# Mocs2 Molybdopterin synthase catalytic subunit in Mus musculus

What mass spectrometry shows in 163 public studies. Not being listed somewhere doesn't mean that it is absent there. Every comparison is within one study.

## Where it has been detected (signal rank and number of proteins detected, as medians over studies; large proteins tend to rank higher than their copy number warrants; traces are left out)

• lens fiber cells; #450 of 2300 (1 study)
• cardiac outflow tract; #1100 of 6200 (1 study)
• lens; #1100 of 3100 (2 studies, 1000 to 1100)
• full-grown oocytes; #1400 of 4200 (1 study)
• C2C12 myotubes; #1400 of 3600 (1 study)
• cortex; #2000 of 6700 (1 study)
• colon; #2200 of 6600 (2 studies, 2100 to 2200)
• mini-oocytes; #2200 of 6000 (1 study)
• hepatocytes; #1800 of 3900 (3 studies, 650 to 5400)
• intestine; #2000 of 4500 (3 studies, 1700 to 3100)
• liver; #2300 of 5400 (55 studies, middle half 1900 to 3100)
• skeletal muscle; #2200 of 4200 (4 studies, 1300 to 3100)
• soleus muscle; #2300 of 4800 (1 study)
• kidney; #2900 of 6600 (10 studies, middle half 2600 to 3100)
• oocytes; #2200 of 3700 (1 study)
• epididymal white adipose tissue; #2800 of 6200 (3 studies, 2200 to 3100)
• astrocytes; #3000 of 6800 (2 studies, 2500 to 3600)
• small intestine; #2900 of 6000 (2 studies, 2500 to 3300)
• embryonic cerebral cortex; #3000 of 6200 (2 studies, 2500 to 3400)
• jejunum; #3300 of 7600 (2 studies, 2000 to 4600)
• brown adipose tissue; #3000 of 6000 (4 studies, 2100 to 4000)
• sciatic nerve; #3200 of 6700 (4 studies, 2700 to 4800)
• ventral tegmental area; #2200 of 3200 (1 study)
• splenic red pulp macrophages; #3100 of 6400 (1 study)
• hippocampus; #3300 of 6700 (9 studies, middle half 2600 to 4000)
• NSC-34 cells; #3200 of 6300 (1 study)
• gonadal adipose tissue; #3300 of 6400 (1 study)
• muscle; #2400 of 3500 (1 study)
• subcutaneous white adipose tissue; #3200 of 6100 (3 studies, 2100 to 3900)
• spleen; #3900 of 8100 (3 studies, 3700 to 4600)
• diaphragm; #3400 of 6100 (1 study)
• cortical neurons; #3400 of 6200 (2 studies, 2200 to 4500)
• Neuro-2a cells; #3700 of 7200 (2 studies, 2600 to 4800)
• neuroblastoma tumor; #4000 of 8200 (2 studies, 2100 to 5900)
• cerebral cortex; #3800 of 7000 (2 studies, 3600 to 4000)
• muscle stem cells; #3800 of 6900 (1 study)
• glomerulus; #3900 of 7200 (2 studies, 3300 to 4500)
• midbrain; #3300 of 5100 (1 study)
• Ba/F3 cells; #3500 of 5700 (1 study)
• microglia; #4300 of 8000 (2 studies, 4200 to 4400)
• embryonic fibroblasts; #4000 of 6900 (6 studies, 2500 to 5700)
• CD8+ T cells; #4300 of 7900 (1 study)
• ovary; #4400 of 7900 (1 study)
• adipose tissue; #4000 of 6500 (1 study)
• pancreatic islets; #4500 of 8500 (2 studies, 3300 to 5800)
• heart; #3900 of 5800 (2 studies, 2800 to 5000)
• brain; #4400 of 7500 (10 studies, middle half 3900 to 5100)
• hippocampal neurons; #4600 of 8000 (1 study)
• hypothalamus; #4200 of 6300 (5 studies, 2200 to 4400)
• embryonic stem cells; #4500 of 7200 (3 studies, 3800 to 5000)
• cortical astrocytes; #4300 of 6500 (1 study)
• thalamus; #5000 of 8800 (1 study)
• subcutaneous adipose tissue; #5000 of 8700 (1 study)
• retina; #4500 of 6800 (2 studies, 4000 to 4900)
• peritoneal macrophages; #4600 of 6800 (1 study)
• visceral adipose tissue; #5200 of 8700 (1 study)
• lung fibroblasts; #4700 of 7100 (1 study)
• lung; #4800 of 7400 (2 studies, 3600 to 6000)
• T cells; #4800 of 7400 (1 study)
• MIN6 cells; #5200 of 8300 (1 study)
• glomeruli; #5700 of 9700 (1 study)
• B16-F10 cells; #5000 of 7400 (1 study)
• spinal cord macrophages; #5700 of 8400 (1 study)
• primary neurons; #6200 of 9200 (1 study)

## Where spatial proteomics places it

• cytoplasm; liver

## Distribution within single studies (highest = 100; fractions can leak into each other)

• liver 100, kidney 69, brain 31
• liver 100, kidney 81, small intestine 64, skeletal muscle 60, down to lung 19
• sciatic nerve 100, paw skin 59, dorsal root ganglion 35, dorsal spinal cord 31

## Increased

• bone marrow-derived macrophages differentiated in vitro with M-CSF from C57BL/6J mice | LPS (10 ng/ml, 24 h) vs untreated | 1.6× (n=4)
• mouse CD8 T cells activated and expanded in culture for 8 days | Dot1l knockout vs wild type | 2.1× (n=4)
• mouse EPP2 pancreatic cancer cells with doxycycline-induced Cas9 | Ctu1 knockout vs control, both DMSO | 1.6× (n=5)
• mouse EPP2 pancreatic cancer cells with doxycycline-induced Cas9 | Elp3 knockout vs control, both DMSO | 1.6× (n=5)
• mouse EPP2 pancreatic cancer cells with doxycycline-induced Cas9 | Elp3 knockout vs control, both with 50 nM rapamycin | 1.5× (n=5)
• inguinal white adipose tissue of adult male C57BL/6J mice | high-fat diet-induced obesity vs chow-fed control | 2.6× (n=5)
• mini-gut organoids grown from mouse Lgr5+ intestinal stem cells in Matrigel | differentiated enterocyte-like state (Wnt inhibition with IWP-2) vs crypt-like state (Wnt stimulation with CHIR99021) | 2.4× (n=3)
• mini-gut organoids grown in Matrigel from mouse Lgr5+ intestinal stem cells | differentiated (Wnt inhibition, IWP-2) vs crypt-like (Wnt stimulation, CHIR99021) | 3× (n=3)
• kidney of 21-month-old male C57BL/6J mice | young plasma sEV injection vs PBS injection | 1.5× (n=4)
• left ventricle of adult mice | high-fat diet, L-NAME and chronic hypoxia vs standard chow diet | 1.5× (n=5)
• whole lenses of postnatal day 1 C57BL/6J mice vs whole lenses of embryonic day 15.5 C57BL/6J mice | postnatal day 1 vs embryonic day 15.5, wild type | 1.7× (n=3)
• whole lenses of postnatal day 30 C57BL/6J mice vs whole lenses of postnatal day 1 C57BL/6J mice | postnatal day 30 vs postnatal day 1, wild type | 2× (n=3)
• liver of mice | HPRT1 DsiRNA lipid nanoparticles vs no lipid nanoparticles, LDLR knockout | 4.2× (n=3)
• cytoplasmic fraction of livers from 3-month-old C57BL/6 mice | p62 T352A knock-in vs p62 wild type, both with hepatocyte Atg7 knockout | 2.1×
• distant normal liver tissue of mice with hepatocellular carcinoma | HCC recurrence vs no recurrence | 1.6× (n=7)
• quiescent primary lung fibroblasts from mice, grown to confluence in culture | 32 °C vs 37 °C, both in 350 mOsm/l medium | 1.4× (n=2)
• macrophages differentiated in culture from mouse Hoxb8 progenitors with M-CSF | LPS (100 ng/ml, 24 h) vs untrained | 2.1× (n=4)
• macrophages differentiated in culture from mouse Hoxb8 progenitors with M-CSF | poly(I:C) (10 µg/ml, 24 h) vs untrained | 2.1× (n=4)
• RAW264.7-Dox-Cas9 mouse macrophage cells with Cas9 induced by doxycycline | Psmb7 knockout vs ROSA control knockout, untreated | 3.2× (n=3)
• RAW264.7-Dox-Cas9 mouse macrophage cells with Cas9 induced by doxycycline | Psmb7 knockout vs ROSA control knockout, both stimulated with LPS | 2.9× (n=3)
• subcutaneous white adipose tissue of male C57BL/6J mice | cold (5 °C) vs thermoneutral (30 °C), 3 weeks | 2.2× (n=5)

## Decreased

• brain of C57BL/6J mice | 4 weeks vs 1 week of age | 1.6× (n=9)
• primary CD4+ T cells from mice transduced with an empty vector | CD3/CD28 activation for 48 h vs non-stimulated, empty vector | 1.7× (n=4)
• epiblast-like cells differentiated for 48 h from mouse J1 embryonic stem cells vs naive mouse J1 embryonic stem cells cultured in 2i/LIF | epiblast-like cells (48 h differentiation) vs naive embryonic stem cells, both wild type | 1.9× (n=3)
• medium conditioned for 24 h by gonadal white adipose tissue adipocytes from high-fat-diet-fed mice | medium from Atg7 knockout adipocytes vs medium from wild type adipocytes, both on high-fat diet | 1.9× (n=4)
• whole lenses of postnatal day 1 C57BL/6J mice | K6W-Ub transgenic vs wild type, at postnatal day 1 | 1.3× (n=3)
• liver of BALB/c nude mice | SEKI melanoma xenograft cachexia vs tumour-free controls, males | 1.5× (n=2)
• cytoplasmic fraction of livers from 3-month-old C57BL/6 mice | hepatocyte-specific Atg7 knockout vs control | 2.1×
• quiescent primary lung fibroblasts from mice, grown to confluence in culture | 450 mOsm/l medium vs 350 mOsm/l control, both at 37 °C | 1.3× (n=2)
• oocyte-like cells (mini-oocytes) induced in culture from mouse embryonic stem cells vs fully grown oocytes collected from ovaries of mice | 4F mini-oocytes (day 21) vs in vivo fully grown oocytes | 2.1× (n=3)
• oocyte-like cells (mini-oocytes) induced in culture from mouse embryonic stem cells vs fully grown oocytes collected from ovaries of mice | 8F mini-oocytes (day 21) vs in vivo fully grown oocytes | 2.4× (n=3)
• primary hepatocytes isolated from liver of adult male C57BL/6NTac mice and 2D-cultured vs liver of adult male C57BL/6NTac mice | 24 h 2D culture of primary hepatocytes vs whole liver | 2× (n=8)

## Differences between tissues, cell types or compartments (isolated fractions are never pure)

• Mus musculus | kidney vs brain | 2.2× higher (n=2)
• Mus musculus nuclear extract | kidney vs liver, ZT10 | 2.5× lower (n=3)
• Mus musculus | liver vs brain | 3.2× higher (n=2)

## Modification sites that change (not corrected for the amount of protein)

• S23 phosphorylation (Q9Z223): mouse 3T3-L1 adipocytes differentiated in culture | insulin (100 nM, 10 min) vs no insulin, in control cells | 3.6× higher (n=6)
• S23 phosphorylation (Q9Z223): mouse 3T3-L1 adipocytes differentiated in culture | insulin (100 nM, 10 min) vs no insulin, in dexamethasone-treated cells | 1.8× higher (n=4)
• S23 phosphorylation (Q9Z223): mouse 3T3-L1 adipocytes differentiated in culture | insulin (100 nM, 10 min) vs no insulin, in TNF-treated cells | 2× higher (n=4)
• S23 phosphorylation (Q9Z223): mouse 3T3-L1 adipocytes differentiated in culture | insulin (100 nM, 10 min) vs no insulin, in MPQ-treated cells | 3.3× higher (n=4); this study has 3 more such comparisons
• S23 phosphorylation (Q9Z223): liver of mice | long-acting glucagon analogue vs vehicle, chow diet | 2.9× higher (n=4)